Camsap1, Calmodulin-regulated spectrin-associated protein 1 in Rattus norvegicus

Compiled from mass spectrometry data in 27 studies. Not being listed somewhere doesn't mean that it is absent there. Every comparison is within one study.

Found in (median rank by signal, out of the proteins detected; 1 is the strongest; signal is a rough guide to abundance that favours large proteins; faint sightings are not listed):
  lateral septum  rank 840 of 3800 (1 study)
  cortical neurons  rank 1400 of 4700 (1 study)
  hippocampus  rank 2000 of 6800 (4 studies, 1700 to 3600)
  medial prefrontal cortex  rank 1700 of 4500 (1 study)
  frontal cortex  rank 2000 of 5800 (2 studies, 1400 to 2700)
  medial amygdala  rank 1900 of 4500 (1 study)
  neurointermediate lobe of pituitary  rank 2500 of 7400 (2 studies, 2300 to 2700)
  primitive heart tube  rank 2700 of 7100 (1 study)
  heart primordium  rank 2700 of 7200 (1 study)
  spinal cord  rank 2600 of 6200 (3 studies, 1800 to 4400)
  INS-1 832/13 cells  rank 2000 of 3200 (1 study)
  cerebellum molecular layer  rank 2500 of 5100 (1 study)
  INS-1E cells  rank 3700 of 10000 (1 study)
  left atrium  rank 2900 of 5600 (1 study)
  cerebral cortex  rank 2500 of 3900 (1 study)
  cerebellar white matter  rank 2800 of 4900 (1 study)
  INS-1 cells  rank 3000 of 5000 (1 study)
  heart  rank 3400 of 6500 (2 studies, 3200 to 3700)
  right atrium  rank 3200 of 5700 (1 study)
  right ventricle  rank 3100 of 5300 (1 study)
  spermatids  rank 2900 of 4200 (1 study)
  spermatocytes  rank 2900 of 4300 (1 study)
  left ventricle  rank 3300 of 5400 (1 study)
  cultured neuronal cells  rank 4300 of 6300 (1 study)

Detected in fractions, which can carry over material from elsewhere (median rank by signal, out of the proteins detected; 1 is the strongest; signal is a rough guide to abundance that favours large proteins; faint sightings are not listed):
  frontal cortex, synaptosomes  rank 1500 of 6700 (1 study)
  INS-1E cells, cytoplasm  rank 2000 of 6800 (1 study)

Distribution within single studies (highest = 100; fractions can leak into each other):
  fractions of INS-1E cells: cytoplasm 100, whole 45, membranes 26, nucleus 13

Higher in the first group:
  rat PC12 cells (total cell lysate) | ATG5 knockout vs wild type | 7.7-fold (n=3)

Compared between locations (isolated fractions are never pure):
  Rattus norvegicus INS-1E cells | cytoplasm vs total lysate | 1.7-fold higher (n=3)
  Rattus norvegicus INS-1E cells | membrane fraction vs total lysate | 2.1-fold lower (n=3)
  Rattus norvegicus INS-1E cells | nucleus vs total lysate | 3.8-fold lower (n=3)

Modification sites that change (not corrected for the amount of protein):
  S1154 phosphorylation (D3Z8E6): differentiated rat L6 myotubes | thapsigargin vs untreated | 2.7-fold lower (n=4)
  S1374 phosphorylation (D3Z8E6): differentiated rat L6 myotubes | thapsigargin vs untreated | 6.2-fold higher (n=4)
  S574 phosphorylation (D3Z8E6): differentiated rat L6 myotubes | hyperosmotic stress vs untreated | 4.4-fold lower (n=3)